== Dnah1 Dynein axonemal heavy chain 1, Mus musculus ==

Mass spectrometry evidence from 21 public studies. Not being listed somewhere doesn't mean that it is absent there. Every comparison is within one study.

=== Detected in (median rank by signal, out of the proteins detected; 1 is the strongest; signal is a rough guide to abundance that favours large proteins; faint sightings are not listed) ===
testis: #560 of 5500 (4 studies, 220 to 1200)
sperm: #530 of 4600 (2 studies, 440 to 630)
frontal cortex: #1100 of 4200 (1 study)
round spermatids: #1400 of 6100 (2 studies, 900 to 1800)
calvarial osteoblasts: #1900 of 4800 (1 study)
8-cell embryo: #1400 of 2400 (1 study)
3T3-L1 adipocytes: #1900 of 3000 (1 study)
pancreatic islets: #3000 of 5900 (1 study)
ovary: #3300 of 5900 (1 study)
spermatocytes: #3700 of 7000 (1 study)
Th2 cells: #4000 of 7200 (1 study)
spermatogonia: #4100 of 7300 (1 study)
embryonic stem cells: #4500 of 7200 (1 study)
CD8+ T cells: #4500 of 6500 (1 study)

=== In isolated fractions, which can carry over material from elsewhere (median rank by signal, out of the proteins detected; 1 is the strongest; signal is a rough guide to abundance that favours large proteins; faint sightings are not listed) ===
splenic dendritic cells, plasma membrane: #280 of 1400 (1 study)
striatum, synaptic membranes: #610 of 3000 (1 study)
iKras PDAC cells, RNA-bound proteins (OOPS interface): #630 of 2600 (1 study)
prefrontal cortex, synaptic membranes: #810 of 3100 (1 study)
hippocampus, synaptic membranes: #860 of 2900 (1 study)
cerebellum, synaptic membranes: #900 of 3000 (1 study)

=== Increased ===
sorted male germ cells from mouse testis; early diplotene vs late pachytene spermatocytes: 1.8-fold (n=3)

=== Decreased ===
sorted male germ cells from mouse testis; zygotene vs leptotene spermatocytes: 1.8-fold (n=3)
testis of six-week-old male C57 mice; NHWD870 (4 mg/kg, 3 weeks) vs untreated: 1.4-fold (n=3)